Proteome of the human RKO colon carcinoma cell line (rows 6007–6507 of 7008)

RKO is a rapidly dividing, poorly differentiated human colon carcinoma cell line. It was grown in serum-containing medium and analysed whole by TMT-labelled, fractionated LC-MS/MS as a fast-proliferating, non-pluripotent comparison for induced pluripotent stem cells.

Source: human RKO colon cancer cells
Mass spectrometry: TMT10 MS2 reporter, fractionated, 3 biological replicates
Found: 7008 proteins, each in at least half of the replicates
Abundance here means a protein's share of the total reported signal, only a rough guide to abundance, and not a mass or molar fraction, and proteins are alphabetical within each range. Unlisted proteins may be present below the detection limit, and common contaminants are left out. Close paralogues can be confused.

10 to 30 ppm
ABCB8
ABCD4
ACBD7
ACP2
ACYP2
AFG2B
ALG6
ALKBH1
ALKBH4
ANKRD44
ANXA9
AP5S1
APBB2
APH1A
ARB2A
ARHGAP26
ARID4A
ARL15
ARMH3
ASB1
ASF1B
ASNSD1
ASPHD2
ATG10
ATP2A3
ATP8B2
ATRIP
AZGP1
B3GAT3
BBS7
BCL2L1
BCL7C
BET1
BET1L
BORA
BPGM
BTBD10
CARD19
CARHSP1
CARS
CBFA2T2
CCDC134
CCDC152
CCDC167
CCNH
CCNL1
CCNL2
CD109
CD58
CDCA7
CDKN2A
CDR2
CDR2L
CENPC
CENPX
CIAO2B
CLK1
CLK3
COL17A1
CPNE2
CSPG4
CST3
CTBS
CUL7
CYSTM1
DALRD3
DCBLD1
DDHD1
DDHD2
DDR1
DENND10/DENND10P1
DGCR2
DGKE
DNM1
DNM3
DOCK5
DPH6
DPP8
DVL1P1/DVL1
DVL3
DZIP3
ECSIT
EHHADH
ELP6
ENDOG
ENPP1
ERF
ETS1
ETV6
EVI5L
EXPH5
F8A1
FAM117B
FAM241B
FANCG
FBH1
FBLN1
FBXO31
FBXO45
FEM1B
FKBP14
FKRP
FLVCR1
FOSB
FSAF1
GALT
GATD1
GDPD1
GGCX
GLDC
GMEB1
GNAI1
GOLT1B
GPN3
GPS2
GRIP1
GSTT1
GTF2A1
GTPBP8
H2BC13
HDAC4
HDDC3
HEATR5A
HMGXB4
HYCC1
ICA1
ID3
IFIT2
IFT172
IFT88
IGFBP6
ING4
INIP
INPP1
INTS5
IQCB1
IRS1
ITFG2
ITGA7
JADE1
JMJD4
KAT6B
KAZN
KBTBD11
KCTD12
KCTD18
KLHL11
KLHL42
LCMT2
LGALSL
LIAS
LIPE
LMBRD1
LRATD2
LRP10
LRRC14
LSM11
LSM3
LTBP1
LTO1
MAML1
MAN1A1
MAN2C1
MAPKAP1
MARCHF5
MB21D2
MBLAC2
MBNL2
MBP
MED10
MED13L
MELTF
METTL15
METTL17
MFSD10
MGAT2
MGST3
MIF
MKRN2
MLST8
MME
MMP15
MROH1
MRPL30
MRPL35
MRPS14
MT2A
MTCH2
MTFR1L
MTG2
MTM1
MTNAP1
MTSS2
MYADM
MYLK
NAA38
NAAA
NBR1
NCAM1
NCEH1
NDRG3
NDST1
NDUFA11
NEK6
NFATC2IP
NFYB
NIPSNAP3A/NIPSNAP3B
NMT2
NRAS
NSUN6
NXN
OLFML3
OPA3
ORAI1
PALB2
PALM
PAN2
PARD6B
PCBP4
PCDHGB5
PCGF6
PDE5A
PDP2
PFKFB2
PHLPP1
PIF1
PIGO
PIK3C2B
PLCH1
PLEKHG2
PLSCR3
PNPO
POLE2
POLR1H
POLR3K
POTEE/POTEF/POTEI/…
POU2F1
PPP1R12B
PPP1R14B
PPP3CB
PPP3CC
PPP4R3B
PRDM15
PRELID3B
PRPF40B
PSMC3IP
PSRC1
PTAR1
PTCD2
PTGR2
PTPRA
PTPRS
PTS
PYGO2
R3HDM2
RAB15
RAB4A
RALGAPA1
RAP1GAP2
RAPGEF2
RASSF1
RBL1
RHBDF1
RMI2
RNF149
RNF168
RPS6KB2
RUNX2/RUNX3
RUSF1
SAMD12
SCRN3
SEC14L2
SEMA3A
SERF1A
SFRP2
SFXN4
SH3BGRL2
SH3BP4
SH3D19
SHANK2
SHPRH
SIRT5
SKP2
SLC16A7
SLC35F6
SLC38A2
SLC38A9
SLC43A2
SLC7A11
SLC9A1
SMOC1
SNX33
SP4
SPATA33
SPINDOC
SPIRE1
STK11
STMN2
STXBP5
SYPL1
TAF8
TATDN3
TCF7L2
TGFB1I1
THAP4
THTPA
TJP3
TMED3
TMEM201
TMEM230
TMSB4X
TNFAIP2
TNFRSF10D
TNFRSF1A
TOM1L1
TPBG
TRAPPC9
TRIM11
TRMT10A
TSPAN31
TTC9C
TUSC1
UBE2B
UBE2F
UBE2L6
UNK
UPF3A
USP37
VGF
VMA22
VPS13B
VPS37A
VPS37C
VPS41
VPS8
WDR13
WDR47
WDR83
WRB
XPR1
XXYLT1
ZBTB38
ZBTB44
ZBTB48
ZFP1
ZFP64
ZHX3
ZNF260
ZNF385A
ZNF587B/ZNF552/ZNF814
ZNF589
ZNF593
ZNF616
ZNF768
ZNF770
ZNF8
ZNF808
ZNF865
ZNRF2
ZXDC

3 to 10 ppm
ACTR3B
ALPK3
ARL5B/ARL5A
ATP7A
ATP9A
BACC1
BAD
BCAS3
BCL9
BLOC1S5
CAPS
CASP7
CCDC80
CCDC82
CD74
CDC26
CDCA4
CEP44
CHTF8
CLTCL1
CNMD
CYB561
CYB5R2
DECR2
DNAJB2
DPYSL4
DYNLT1
ELOF1
ENY2
EP300
EPB41L4B
FAM171A2
FAM177A1
FANCA
FCHSD2
FNBP1
GALNT12
GEN1
GNPTAB
GPATCH2L
GPR108
GSK3A
GSPT2
GSTZ1
H6PD
HDAC6
HEPH
ISOC2
KIZ
LPCAT4
MAP4K2
MAPK7
MED7
Mgu
MID1
MLF1
MLLT3
MPP7
MRC2
MRPS24
MRTFA
MSL1
MST1R
MTARC2
MTURN
NECTIN1
NF1
NTHL1
NUDT2
NUMBL
NUP42
OXNAD1
PACS2
PAGR1
PAXIP1
PGK2
PLCB4
PLCXD1
PLEKHB2
PNKD
POLI
POLR1G
PRAG1
PRNP
RAB4B
RBFA
REEP6
RERE
RFFL
RUSC1
SAMD1
SBSPON
SEMA4C
SH2B1
SIGIRR
SLC17A5
SLC31A1
SMG5
SNAPC2
STOM
STX10
STX2
SURF1
SYNM
TAB3
TBC1D31
TCIRG1
TECPR2
TK2
TM7SF2
TMCO3
TMEM231
TMEM59
TMEM87B
TNRC6A
TNS4
TOMM6
TOP3A
TPD52L1
TPRG1L
TRIML2
TSPAN9
TTC3
TTYH3
TUBB2A
TUBB4A
TXNDC15
TYMP
TYSND1
UGT1A6/UGT1A8/UGT1A7/…
USF1
VAMP2
VGLL4
VPS13D
YIF1A
ZFAND5
ZNF12
ZNF146
ZNF432
ZNF691
ZNF773/ZNF419/ZNF594